Title: Targeted oxylipin profile of lung from sedentary adult male F344 rats

This sample is lung from adult male Fischer 344 rats kept as sedentary controls alongside animals given 8 weeks of progressive treadmill training. The controls were placed for 15 minutes a day, 5 days a week, on a treadmill that did not move. Oxylipins, the oxidized derivatives of polyunsaturated fatty acids that act as local lipid mediators, were purified by solid-phase extraction and measured by targeted LC-MS/MS.

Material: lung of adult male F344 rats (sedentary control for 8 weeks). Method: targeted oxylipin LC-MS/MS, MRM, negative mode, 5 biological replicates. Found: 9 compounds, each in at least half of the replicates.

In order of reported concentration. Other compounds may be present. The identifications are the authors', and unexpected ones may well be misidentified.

  11,12-EpETrE
  9-HETE
  13-HpODE
  12-HETE
  13-HODE
  PGE2
  9-HODE
  13S-HOTrE(gamma)
  TXB2

The cytochrome P450 epoxide 11,12-EpETrE and 9-HETE are the most abundant species, followed by linoleic acid oxidation products (13-HpODE, 13-HODE, 9-HODE) and the cyclooxygenase products PGE2 and TXB2. The gamma-linolenic acid product 13S-HOTrE(gamma) also appears at a low level. Because 9-HETE and the hydroperoxide 13-HpODE arise readily from non-enzymatic oxidation, part of their signal may come from sample handling.